**At2g26340 (Expressed protein), Arabidopsis thaliana**

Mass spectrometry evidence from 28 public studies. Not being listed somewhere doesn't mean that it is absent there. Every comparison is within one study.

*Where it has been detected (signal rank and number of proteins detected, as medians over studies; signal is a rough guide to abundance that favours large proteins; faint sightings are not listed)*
- rosette | rank 1600 of 4600 (2 studies, 1300 to 1800)
- whole plant | rank 1800 of 5600 (4 studies, 870 to 3900)
- leaf | rank 1400 of 2800 (9 studies, middle half 1000 to 1400)
- seedling | rank 2000 of 4700 (5 studies, 1100 to 2700)
- leaf epidermis | rank 2200 of 3700 (1 study)
- shoot | rank 3100 of 5000 (2 studies, 2200 to 3900)

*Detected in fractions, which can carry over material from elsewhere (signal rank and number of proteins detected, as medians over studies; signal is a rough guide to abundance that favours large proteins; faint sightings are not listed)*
- shoot, thylakoids | rank 240 of 2600 (1 study)
- leaf, thylakoid membranes | rank 410 of 2000 (1 study)

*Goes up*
- whole seedlings of Arabidopsis thaliana Col-0 grown 3 days in the dark | 24 h white light vs 0 h (etiolated) | 3.9× (n=3)
- whole seedlings of Arabidopsis thaliana Col-0 grown 3 days in the dark | 48 h white light vs 0 h (etiolated) | 3.8× (n=3)
- whole seedlings of Arabidopsis thaliana Col-0 grown 3 days in the dark | 72 h white light vs 0 h (etiolated) | 8.9× (n=3)
- whole seedlings of Arabidopsis thaliana Col-0 grown 3 days in the dark | 96 h white light vs 0 h (etiolated) | 9.4× (n=3)

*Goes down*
- rosette leaves of hydroponically grown Arabidopsis thaliana Col-0 plants | simultaneous copper and iron deficiency vs control | 1.6× (n=4)
- 3-day-old Arabidopsis thaliana seedlings | bpg2 mutant with heterozygous uS10c deletion vs wild type | 5.4× (n=3)
- wild-type Arabidopsis thaliana seedlings | heat acclimation (37 °C, 4.5 h) vs control 22 °C, wild type | 4× (n=3)
- rof1 rof2 double mutant Arabidopsis thaliana seedlings vs wild-type Arabidopsis thaliana seedlings | rof1 rof2 double mutant vs wild type, both at 22 °C | 2× (n=3)
- 6-day-old Arabidopsis thaliana Col-0 seedlings | lincomycin vs untreated, in Col-0 | quantified only in Col-0 control (n=3)
- shoots of 14-day-old Arabidopsis thaliana seedlings grown on MS Gelzan plates | proUBQ10::sfGFP-MfnG (OMY-producing) vs wild type | 1.8× (n=3)
- Arabidopsis thaliana plants | carbon starvation vs control with carbon, in atg5 knockout | 2× (n=4)
- Arabidopsis thaliana plants | nitrogen starvation vs control with nitrogen, in atg5 knockout | 2.8× (n=4)
- Arabidopsis thaliana plants | nitrogen starvation vs control with nitrogen, in atg7 knockout | 2.2× (n=4)
- Arabidopsis thaliana plants | carbon starvation vs control with carbon, in atg8 nine-gene mutant | 1.5× (n=4)